## Gallus gallus ALDH4A1 Multifunctional fusion protein

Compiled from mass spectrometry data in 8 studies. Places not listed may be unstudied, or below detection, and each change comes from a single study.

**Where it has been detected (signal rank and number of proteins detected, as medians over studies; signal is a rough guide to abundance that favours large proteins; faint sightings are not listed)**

* liver; no. 160 of 3300 (2 studies, 110 to 210)
* chondrogenic micromass culture; no. 390 of 5900 (1 study)
* bursa of Fabricius (Gallus gallus with Reticuloendotheliosis virus); no. 1000 of 5600 (1 study)
* skeletal muscle; no. 490 of 1000 (1 study)
* brain; no. 1300 of 6300 (1 study)
* breast muscle; no. 660 of 1300 (1 study)
* DT40 cells; no. 2500 of 6100 (1 study)

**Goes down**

* day 15 vs day 1 of chondrogenic culture, in chondrogenic micromass cultures from chicken embryonic limb bud chondroprogenitor cells: 2.1× (n=3)
* day 6 vs day 1 of chondrogenic culture, in chondrogenic micromass cultures from chicken embryonic limb bud chondroprogenitor cells: 1.9× (n=3)

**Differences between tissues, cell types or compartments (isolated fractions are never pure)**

* migrasomes (trypsin) vs cell body, in Gallus gallus embryo cells: 2.3× higher (n=2)